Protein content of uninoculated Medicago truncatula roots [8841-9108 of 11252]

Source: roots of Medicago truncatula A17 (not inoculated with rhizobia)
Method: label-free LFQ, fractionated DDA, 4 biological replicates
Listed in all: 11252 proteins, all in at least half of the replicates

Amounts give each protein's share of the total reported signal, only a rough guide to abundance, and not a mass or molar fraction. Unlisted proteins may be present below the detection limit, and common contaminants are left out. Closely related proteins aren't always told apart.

8841. 25493297, Putative mitochondrial carrier domain-containing protein [A0A072UNH0] — 6.2 ppm
8842. G7INW5, Ribosome biogenesis regulatory protein — 6.2 ppm
8843. MTR_5g045310, Protein SPIRAL1-like 1 [I3SHJ0] — 6.2 ppm
8844. 11437357, Elongation factor P, putative [G7J9M0] — 6.2 ppm
8845. MTR_5g089900, Regulator of chromosome condensation (RCC1) family protein [G7K368] — 6.2 ppm
8846. 11424438, O-linked N-acetylglucosamine transferase, ogt protein, putative [G7I2Q0] — 6.2 ppm
8847. G7JQ39, Receptor-like kinase plant — 6.2 ppm
8848. 25480606, Metal-dependent phosphohydrolase [A0A072TGE2] — 6.2 ppm
8849. 25484396, Meprin and TRAF (MATH)-like domain protein [A0A072VMM4] — 6.2 ppm
8850. 11419655, E3 ubiquitin-protein ligase orthrus-like protein [G7K0P6] — 6.2 ppm
8851. 25499578, U1 small nuclear ribonucleoprotein C [A0A072U5H3] — 6.2 ppm, detected in 2 of 4
8852. G7L589, F-box-like protein — 6.1 ppm
8853. 11407542, Chromosome condensation regulator RCC1 repeat protein [G7KEX6] — 6.1 ppm
8854. 11405860, Tyrosine kinase family protein [G7K5G3] — 6.1 ppm
8855. 11424765, DS12 from 2D-PAGE of leaf protein, putative [G7JEG1] — 6.1 ppm
8856. 25495081, Katanin p80 WD40 repeat-containing subunit B1 homolog [A0A072U4U0] — 6.1 ppm
8857. MTR_2g017980, DNA polymerase III subunit gamma/tau [G7ILU3] — 6.1 ppm
8858. MTR_8g036260, Suppressor-of-white-APricot splicing regulator, putative [A0A072TPC5] — 6.1 ppm
8859. 25496829, Receptor-like kinase [A0A072UC43] — 6.1 ppm
8860. 11445033, Purple acid phosphatase [G7JSI6] — 6.1 ppm
8861. 25487644, PPR containing plant protein [A0A072VBE0] — 6.1 ppm
8862. 25480460, Cytochrome P450 family protein [A0A072TGS5] — 6.1 ppm
8863. A0A072UV04, Zinc finger, C3HC4 type (RING finger) protein — 6.1 ppm
8864. 25482165, Auxilin-like protein [A0A072VPW1] — 6.1 ppm
8865. 11413194, Uncharacterized protein [G7IT00] — 6.1 ppm, detected in 3 of 4
8866. 11436788, PPR containing plant-like protein [G7KT53] — 6.1 ppm
8867. MTR_5g040710, GDA1/CD39 nucleoside phosphatase family protein [G7KF86] — 6.1 ppm
8868. A0A072UJL0, Isoflavone-7-O-methyltransferase — 6.1 ppm
8869. A0A072VMS2, Serine/threonine-protein phosphatase — 6.1 ppm
8870. A0A072VIF3, Exostosin family protein — 6.1 ppm
8871. 25493835, Putative ribonuclease H-like domain-containing protein [A0A072URH4] — 6.1 ppm
8872. 11435530, Putative PWWP domain-containing protein [G7K6J4] — 6.1 ppm
8873. 11431230, Nuclear ribonuclease Z [G7K7F6] — 6.1 ppm
8874. A0A072UEM0, NBS1-like protein — 6.1 ppm
8875. 11409195, Uncharacterized protein [G7JJE6] — 6.1 ppm
8876. 25491428, Dirigent protein [A0A072UGF9] — 6.1 ppm
8877. 25501187, Receptor-like serine/threonine-protein kinase [A0A072TPH7] — 6.1 ppm
8878. 11441757, Hydroxyproline-rich glycoprotein family protein [B7FGS1] — 6 ppm
8879. G7JI13, Adenosine/AMP deaminase — 6 ppm
8880. 25501973, Transferring glycosyl group transferase [A0A072TU64] — 6 ppm, detected in 2 of 4
8881. 11420908, Thioredoxin [G7J6D9] — 6 ppm
8882. 11420389, D-glycerate dehydrogenase/hydroxypyruvate reductase [G7JJE7] — 6 ppm
8883. A0A072VC32, Putative aminoacyltransferase, E1 ubiquitin-activating enzyme — 6 ppm
8884. G7JP67, DUF8204 domain-containing protein — 6 ppm
8885. A0A072TQH3, Putative transcription factor WD40-like family — 6 ppm
8886. G7JYR8, Uncharacterized protein — 6 ppm
8887. G7I4F1, Bromo-adjacent-like (BAH) domain protein — 6 ppm
8888. 25484218, Cellulose synthase-like protein [A0A072VWL8] — 6 ppm
8889. A0A072TMD7, RNA-binding (RRM/RBD/RNP motif) family protein — 6 ppm
8890. 11440573, Hsp20/alpha crystallin family protein [G7JPX6] — 6 ppm
8891. A0A072U6E9, DegP protease — 6 ppm
8892. 25494229, Cytokinin oxidase/dehydrogenase-like protein [A0A072URS8] — 6 ppm
8893. 25502471, DNA repair and recombination protein [A0A072U131] — 6 ppm
8894. 11441026, Major intrinsic protein (MIP) family transporter [G7KYE4] — 6 ppm, detected in 3 of 4
8895. 25500355, LRR receptor-like kinase plant [A0A072TXG7] — 6 ppm
8896. 11426954, Plasma-membrane choline transporter family protein [G7L1K3] — 6 ppm
8897. 11406151, Protein SCAR [G7LIR6] — 6 ppm
8898. MTR_1g069420, Sad1/UNC-like carboxy-terminal protein [A0A072VM17] — 6 ppm
8899. 25493915, TMV-MP30 binding protein 2C, putative [A0A072V1Q9] — 6 ppm
8900. G7IAG6, Putative nucleotide-binding alpha-beta plait domain-containing protein — 6 ppm
8901. G7LIU9, tRNA pseudouridine synthase — 6 ppm
8902. 11441149, Putative Rab-GTPase-TBC domain-containing protein [G7IG77] — 6 ppm
8903. 11437825, Exocyst subunit Exo70 family protein [G7L118] — 6 ppm
8904. 11415877, Glutaredoxin-like protein [G7J322] — 6 ppm
8905. 11408091, Putative sterile alpha motif/pointed domain-containing protein [G7K485] — 6 ppm
8906. A0A072UMI1, Cyanogenic beta-glucosidase, putative — 6 ppm
8907. A0A072UM90, UDP-glucosyltransferase family protein — 6 ppm
8908. 25501608, Histidine kinase-, DNA gyrase B [A0A072TTB8] — 6 ppm
8909. 25502173, Uncharacterized protein [A0A072TUK8] — 5.9 ppm
8910. 11409558, Vacuolar cation/proton exchanger [G7KSA1] — 5.9 ppm
8911. 11421272, Putative UDP-glucuronate 4-epimerase [G7JEN3] — 5.9 ppm
8912. G7KQF6, Molybdenum cofactor sulfurase — 5.9 ppm, detected in 3 of 4
8913. A0A072USE4, 1-deoxy-D-xylulose-5-phosphate synthase — 5.9 ppm
8914. 11443334, Transmembrane-like protein [G7ILT6] — 5.9 ppm, detected in 3 of 4
8915. 25490041, Paramyosin-like protein [A0A072V286] — 5.9 ppm
8916. G7KC19, Amino-terminal domain cyclin — 5.9 ppm
8917. 11412610, Putative ATPase, AAA-type, core, P-loop containing nucleoside triphosphate hydrolase [G7JTD2] — 5.9 ppm
8918. G7K8M3, SWAP (Suppressor-of-white-APricot)/surp domain protein, putative — 5.9 ppm, detected in 3 of 4
8919. A0A072VFW8, Nuclear ribonuclease Z — 5.9 ppm
8920. 11422191, ENTH/VHS family protein [G7J4E0] — 5.9 ppm, detected in 3 of 4
8921. A0A072V366, High affinity sulfate transporter type 1 — 5.9 ppm
8922. MTR_3g100180, Myb-like DNA-binding domain protein [G7J526] — 5.9 ppm
8923. G7JLN9, PPR containing protein, putative — 5.9 ppm
8924. G7LEX1, Chromatin-remodeling complex ATPase chain — 5.9 ppm
8925. 11445212, Alpha 1,4-glycosyltransferase family protein [Q2MGS1] — 5.9 ppm, detected in 3 of 4
8926. A0A072UL73, ENTH/VHS family protein — 5.9 ppm
8927. MTR_2g084425, RING/FYVE/PHD zinc finger protein [A0A072VBX5] — 5.9 ppm
8928. 11441943, Inhibitor of apoptosis-promoting Bax1 protein [G7IKC7] — 5.9 ppm
8929. 11424320, Putative glycosyltransferase [G7LF59] — 5.9 ppm
8930. G7JXH5, Transmembrane protein, putative — 5.9 ppm
8931. A0A072VWX3, PfkB family carbohydrate kinase — 5.9 ppm
8932. 11431873, Lung seven transmembrane receptor family protein [G7L0Q1] — 5.9 ppm
8933. MTR_3g088815, Uncharacterized protein [A0A072VB60] — 5.9 ppm, detected in 3 of 4
8934. 11405313, Embryo sac development arrest protein [G7IR59] — 5.9 ppm
8935. 11429865, Ferrochelatase [G7J7L6] — 5.9 ppm, detected in 2 of 4
8936. 25485454, 2OG-Fe(II) oxygenase family oxidoreductase [A0A072W1J5] — 5.9 ppm
8937. A0A072VJ17, Glutathione S-transferase, amino-terminal domain protein — 5.9 ppm
8938. MTR_1g015620, Myosin heavy chain [G7I929] — 5.9 ppm
8939. 11442399, Histone deacetylase superfamily protein [G7LE36] — 5.9 ppm
8940. 11431219, Electron transporter [B7FGQ5] — 5.9 ppm
8941. G7KEH1, Nicotinamide-nucleotide adenylyltransferase — 5.8 ppm
8942. 25482701, ATP-dependent helicase family protein [A0A072VG70] — 5.8 ppm
8943. 11405563, Sulfotransferase [G7IXE9] — 5.8 ppm
8944. 11435743, DNA-binding domain protein, putative [G7KYC9] — 5.8 ppm
8945. 11441243, Pectin lyase superfamily protein [G7IIP3] — 5.8 ppm
8946. A0A072VHD3, DENN (AEX-3) domain protein — 5.8 ppm
8947. G7I519, Putative chromatin regulator PHD family — 5.8 ppm, detected in 3 of 4
8948. 11412925, Putative tetratricopeptide-like helical domain-containing protein [G7IAF6] — 5.8 ppm
8949. 25493754, Mitochondrial inner membrane translocase subunit Tim17/Tim22/Tim23/peroxisomal protein PMP24 [A0A072V136] — 5.8 ppm
8950. 25487298, E3 SUMO-protein ligase MMS21 [A0A072VA32] — 5.8 ppm
8951. 11433119, BZIP transcription factor [G7K0T5] — 5.8 ppm
8952. 25484215, Glutathione S-transferase-like protein [A0A072VKZ5] — 5.8 ppm
8953. A0A072U4Q6, ENTH/VHS-like protein — 5.8 ppm
8954. G7IPP9, Dihydroflavonol-4-reductase-like protein — 5.8 ppm, detected in 3 of 4
8955. 11417815, Polyvinylalcohol dehydrogenase-like protein [G7KZV4] — 5.8 ppm
8956. A0A072VRV2, Transmembrane protein, putative — 5.8 ppm
8957. A0A072TN59, Propionyl-CoA carboxylase, putative — 5.8 ppm
8958. A0A072TWR4, Putative KH domain containing protein — 5.8 ppm
8959. 11411854, Pre-rRNA-processing esf1-like protein [G7JDZ9] — 5.8 ppm
8960. 11416034, Potyviral capsid protein interacting protein [G7K8E9] — 5.8 ppm
8961. 11430163, Lon protease homolog 2, peroxisomal [G7JYP5] — 5.8 ppm
8962. 11423401, Putative small-subunit processome, Utp14 protein [G7KRW4] — 5.8 ppm
8963. 25492653, DRBM domain-containing protein [A0A072UWT7] — 5.8 ppm
8964. A0A072USD5, tRNA-specific adenosine deaminase — 5.8 ppm
8965. 25493451, Peptidylprolyl isomerase [A0A072UQ15] — 5.8 ppm
8966. MTR_6g069010, AT3G52170-like helix-turn-helix domain-containing protein [G7KPP3] — 5.8 ppm
8967. A0A072V5M6, 2OG-Fe(II) oxygenase family oxidoreductase — 5.8 ppm
8968. 11416907, Inner membrane OXA1-like protein [G7KQL5] — 5.8 ppm
8969. 11406507, 50S ribosomal protein L35 [G7K876] — 5.8 ppm, detected in 3 of 4
8970. 25500923, Glycosyltransferase family 90 protein [A0A072TN56] — 5.8 ppm
8971. 25485261, Protein transport protein SEC23 [G8A123] — 5.8 ppm
8972. 11411486, Uncharacterized protein [B7FMV5] — 5.8 ppm
8973. 11437169, Mediator of RNA polymerase II transcription subunit 28 [G7LBD1] — 5.8 ppm
8974. 11435312, Putative transcription factor C3H family [G7IPY9] — 5.8 ppm
8975. G7I839, DUF1995 domain protein — 5.8 ppm
8976. 25492548, PPR containing plant-like protein [A0A072UWE3] — 5.8 ppm
8977. 11443307, Myosin heavy chain-like protein, putative [G7ISF7] — 5.8 ppm
8978. 11435057, S-acyltransferase [G7J3C1] — 5.8 ppm
8979. 11434785, Putative thiol-disulphide oxidoreductase DCC [Q2HUB7] — 5.8 ppm
8980. A0A072VP05, LRR receptor-like kinase family protein — 5.8 ppm
8981. A0A072TT13, Pre-mRNA splicing factor ATP-dependent RNA helicase — 5.8 ppm
8982. A0A072UEE9, Programmed cell death protein — 5.8 ppm
8983. A0A072VG99, Auxin canalization protein — 5.7 ppm
8984. 25485928, Calmodulin-binding protein [A0A072V4D6] — 5.7 ppm
8985. 25486135, Putative Zinc finger, MYND-type [A0A072V679] — 5.7 ppm
8986. 25495147, Putative transcription factor C3H family [A0A072U532] — 5.7 ppm
8987. 11411871, Late embryogenesis abundant D-like protein [G7IZL9] — 5.7 ppm, detected in 3 of 4
8988. G7IA92, Kinase 1B — 5.7 ppm
8989. MTR_1g072580, Tudor/PWWP/MBT superfamily protein [G7IEG4] — 5.7 ppm
8990. MTR_7g110570, Peptide chain release factor 1 [A0A072UF85] — 5.7 ppm
8991. G7IRB7, Putative photosystem II S4 — 5.7 ppm
8992. MTR_2g100240, Myosin-like protein [G7ZWG9] — 5.7 ppm
8993. A0A072ULZ4, Sequence-specific DNA-binding transcription factors protein, putative — 5.7 ppm, detected in 3 of 4
8994. G7JGS7, BHLH transcription factor — 5.7 ppm
8995. 11434752, Cell number regulator-like protein [G7L1S3] — 5.7 ppm
8996. 11432598, Pentatricopeptide (PPR) repeat protein [G7L1H0] — 5.7 ppm
8997. 11412151, Thiol-disulfide oxidoreductase DCC [G7K2V8] — 5.7 ppm
8998. MTR_7g115310, FAD/NAD(P)-binding oxidoreductase family protein [A0A072U493] — 5.7 ppm
8999. MTR_4g131190, Replication termination factor 2 [G7JGT3] — 5.7 ppm
9000. G7JTA4, SRP40, carboxy-terminal domain protein — 5.7 ppm
9001. MTR_1g107435, DUF1168 family protein [A0A072VQM3] — 5.7 ppm, detected in 3 of 4
9002. MTR_7g092360, Serine/Threonine kinase family protein [G7KUE1] — 5.7 ppm
9003. A0A072UP42, Translocator assembly and maintenance-like protein — 5.7 ppm
9004. A0A072VR80, RNA-dependent RNA polymerase — 5.7 ppm
9005. MTR_1g010250, Wall-associated receptor kinase-like protein, putative [A0A072VNU8] — 5.7 ppm
9006. A0A072VMB8, Protein phosphatase 2C family protein — 5.7 ppm
9007. 11439312, GDSL-like lipase/acylhydrolase [G7IKA5] — 5.7 ppm, detected in 3 of 4
9008. 25490197, Uncharacterized protein [A0A072V297] — 5.7 ppm
9009. MTR_1g022485, Nuclease in basal defense response protein [A0A072VDT6] — 5.7 ppm
9010. 25499892, Transmembrane protein, putative [B7FMF8] — 5.7 ppm
9011. G7JEV4, 60S ribosomal protein L38A — 5.7 ppm, detected in 3 of 4
9012. MTR_5g087520, KRR1 small subunit processome component [A0A072UG01] — 5.7 ppm
9013. 11443693, TMEM135_C_rich domain-containing protein [G7IIR8] — 5.7 ppm, detected in 3 of 4
9014. A0A072UB56, Down syndrome critical region protein, putative — 5.7 ppm
9015. MTR_5g026645, Formin-like protein [A0A072UPA1] — 5.7 ppm
9016. 11435382, CCAAT-binding factor [G7K1U1] — 5.7 ppm
9017. G7JQD7, Putative DNA helicase chromatin remodeling SNF2 family — 5.6 ppm
9018. 11422396, Translation factor GUF1 homolog, mitochondrial [G7KZV0] — 5.6 ppm
9019. MTR_3g067995, Putative transcription factor C2H2 family [A0A072UZ54] — 5.6 ppm
9020. 11415028, Putative ubiquitinyl hydrolase 1 [G7J3R1] — 5.6 ppm, detected in 3 of 4
9021. A0A072UMB6, PfkB family carbohydrate kinase — 5.6 ppm
9022. MTR_4g132500, Leucyl-tRNA synthetase [G7JJA8] — 5.6 ppm
9023. A0A072VPX6, Cytochrome P450 family flavone synthase — 5.6 ppm
9024. MTR_1g033600, MYB family transcription factor [A0A072VRE4] — 5.6 ppm, detected in 3 of 4
9025. 25482180, Peptide N-acetyl-beta-D-glucosaminyl asparaginase amidase A [A0A072VFF9] — 5.6 ppm, detected in 3 of 4
9026. 25495214, Pathogen-inducible alpha-dioxygenase [A0A072U6C1] — 5.6 ppm
9027. MTR_4g102250, Myelodysplasia-myeloid leukemia factor 1-interacting protein [G7JLC0] — 5.6 ppm, detected in 3 of 4
9028. G7IFC4, Magnesium and cobalt efflux protein CorC, putative — 5.6 ppm, detected in 3 of 4
9029. 11437943, Putative major facilitator, sugar transporter, major facilitator superfamily [G7J926] — 5.6 ppm, detected in 3 of 4
9030. 11429782, Methyltransferase family protein [G7KZP5] — 5.6 ppm
9031. 11415306, Putative adenylylsulfatase [G7I746] — 5.6 ppm
9032. G8A2H1, O-linked N-acetylglucosamine transferase — 5.6 ppm
9033. G7J3Z0, Putative serine--tRNA ligase — 5.6 ppm
9034. 25491126, Defective in meristem silencing protein [A0A072VBA8] — 5.6 ppm
9035. MTR_6g021760, Pre-rRNA-processing protein ESF2, putative [G7KN58] — 5.6 ppm
9036. A0A072UVN0, Dentin sialophosphoprotein-like protein, putative — 5.6 ppm
9037. 25493883, DnaJ heat shock family protein, putative [A0A072USH1] — 5.6 ppm
9038. A0A072TTY8, Plant/F20M13-60 protein — 5.6 ppm
9039. 25485961, Pmr5/Cas1p GDSL/SGNH-like acyl-esterase family protein [A0A072V4J9] — 5.6 ppm
9040. MTR_8g042750, Histone-lysine N-methyltransferase [A0A072TQS3] — 5.6 ppm
9041. 25490177, Brassinazole-resistant 1 protein [B7FHU2] — 5.6 ppm, detected in 2 of 4
9042. 11420145, Peptide/nitrate transporter [G7L4V0] — 5.6 ppm
9043. 11431439, 2,3-diketo-5-methylthio-1-phosphopentane phosphatase [B7FI56] — 5.6 ppm
9044. 25493437, Glycosyltransferase [G8A1U6] — 5.6 ppm
9045. 11446093, Putative Rhodanese-like domain-containing protein [G7ILL1] — 5.6 ppm
9046. A0A072VQX2, GDSL-like lipase/acylhydrolase — 5.6 ppm
9047. A0A072V210, Glycoside hydrolase family 18 protein — 5.6 ppm
9048. 25491952, Photosystem II 5 kDa protein [I3T741] — 5.6 ppm, detected in 2 of 4
9049. 11438689, Mediator of RNA polymerase II transcription subunit 4 [G7LC42] — 5.6 ppm
9050. MTR_2g091130, Transcription factor GTE4-like protein [A0A072VBT0] — 5.6 ppm
9051. 11434230, GDP-fucose protein O-fucosyltransferase [G7J538] — 5.5 ppm
9052. MTR_4g052800, Mitochondrial inner membrane protease ATP23 [A0A072UJK2] — 5.5 ppm, detected in 3 of 4
9053. MTR_7g012370, Hexosyltransferase [A0A072TWQ9] — 5.5 ppm
9054. MTR_8g102160, Transmembrane protein, putative [G7LJP1] — 5.5 ppm
9055. 11422497, Disease resistance protein (TIR-NBS-LRR class) [G7JSD3] — 5.5 ppm
9056. 11419531, GDA1/CD39 nucleoside phosphatase family protein [G7L7V4] — 5.5 ppm
9057. NFP, Serine/threonine receptor-like kinase NFP [Q0GXS4] — 5.5 ppm, detected in 3 of 4
9058. A0A072VBC3, OPT family oligopeptide transporter — 5.5 ppm
9059. A0A072V4Q6, Receptor Serine/Threonine kinase — 5.5 ppm
9060. A0A072V0K3, Potassium transporter — 5.5 ppm
9061. 11415987, ABA-responsive protein [G7INA6] — 5.5 ppm
9062. 11423464, Flagellar basal body rod protein [A2Q3V8] — 5.5 ppm
9063. 25489529, Protein-L-isoaspartate O-methyltransferase [A0A072UYZ4] — 5.5 ppm
9064. 11424791, Pre-mRNA processing protein PRP39, putative [G7K6I4] — 5.5 ppm
9065. 25502570, Membrane lipoprotein lipid attachment site-like protein, putative [A0A072TQV0] — 5.5 ppm, detected in 3 of 4
9066. MTR_5g009770, Cation/H+ exchanger 3 [A0A072UDB7] — 5.5 ppm, detected in 3 of 4
9067. 25500670, ABA-inducible bHLH-type transcription factor [A0A072TP53] — 5.5 ppm
9068. A0A072UAY6, MAP kinase kinase kinase-like protein — 5.5 ppm
9069. A0A072V9N1, Nuclear/nucleolar GTPase 2 — 5.5 ppm
9070. 25492099, Transferring glycosyl group transferase [A0A072UKL4] — 5.5 ppm
9071. 11407624, Ankyrin repeat plant protein [G7JSN3] — 5.5 ppm
9072. 25501258, Peptidyl-prolyl cis-trans isomerase [A0A072U108] — 5.5 ppm
9073. 11406097, Oxygen-evolving enhancer protein [G7J7V3] — 5.5 ppm
9074. 25496743, Mitogen-activated protein kinase [A0A072UM65] — 5.5 ppm
9075. 11421127, Putative sulfate-transporting ATPase [G7IDX8] — 5.5 ppm, detected in 3 of 4
9076. 11412169, Protein reversion-TO-ethylene SENSITIVITY protein [B7FKX1] — 5.5 ppm
9077. 11414619, Low temperature viability protein, putative [G7JVR1] — 5.5 ppm
9078. 25487927, Myb/SANT-like DNA-binding domain protein [A0A072VC01] — 5.5 ppm
9079. 11445287, Sulfotransferase [G7LGA0] — 5.5 ppm
9080. 25484647, MtN26 [A0A072VNN2] — 5.5 ppm, detected in 3 of 4
9081. A0A072VR63, Cleavage and polyadenylation specificity factor, putative — 5.5 ppm
9082. 11414682, Chromatin remodeling factor, putative [G7IE30] — 5.5 ppm
9083. 25486321, Putative DNA helicase [A0A072VFY7] — 5.5 ppm
9084. 25482697, Putative transcription factor WD40-like family [A0A072VH71] — 5.5 ppm
9085. 25502009, Heavy metal-associated domain protein [A0A072TUA8] — 5.4 ppm
9086. G7J2G5, Armadillo/beta-catenin-like repeat protein — 5.4 ppm
9087. 25498775, Pmr5/Cas1p GDSL/SGNH-like acyl-esterase family protein [A0A072U088] — 5.4 ppm, detected in 3 of 4
9088. 25497467, Apoptosis antagonizing transcription factor [A0A072TWJ8] — 5.4 ppm
9089. 11435200, ABA response element-binding factor [G7J6E3] — 5.4 ppm
9090. A0A072URU7, Transmembrane fragile-X-F-associated protein — 5.4 ppm
9091. 25500711, DEAD-box ATP-dependent RNA helicase family protein [A0A072TMD6] — 5.4 ppm, detected in 3 of 4
9092. 25484093, Putative tetratricopeptide-like helical domain-containing protein [A0A072VJX8] — 5.4 ppm
9093. 25485626, FAD-dependent urate hydroxylase-like protein [A0A072VSK6] — 5.4 ppm
9094. G7J6T5, 3-oxoacyl-[acyl-carrier] synthase-like protein — 5.4 ppm
9095. 25496889, Protein vernalization insensitive-like protein [A0A072UMI5] — 5.4 ppm
9096. MTR_6g066300, Integral membrane protein, putative [A0A072UAI4] — 5.4 ppm
9097. MTR_4g032680, Peptidylprolyl isomerase [G7JN90] — 5.4 ppm
9098. MTR_7g101730, Transmembrane protein, putative [G7L3U3] — 5.4 ppm
9099. 11411247, BEL1-related homeotic protein [G7LFL6] — 5.4 ppm
9100. 11408110, LRR extensin-like protein [G7L8Y9] — 5.4 ppm
9101. 11434801, Putative transcription factor WD40-like family [Q2HSF1] — 5.4 ppm
9102. MTR_2g028230, Sodium/hydrogen exchanger [G7ISS2] — 5.4 ppm
9103. 11413806, Polyketide cyclase/dehydrase and lipid transporter [G7J2D4] — 5.4 ppm
9104. MCA2, Calcium-transporting ATPase [Q93YX6] — 5.4 ppm
9105. 11428434, GDSL-like lipase/acylhydrolase [G7KIS4] — 5.4 ppm
9106. G7KKR4, Glycoside hydrolase family 1 protein — 5.4 ppm
9107. G7J2I7, Plant/F12A21-30 protein, putative — 5.4 ppm
9108. 11430993, Galactosyl transferase GMA12/MNN10 family protein [G7K2G3] — 5.4 ppm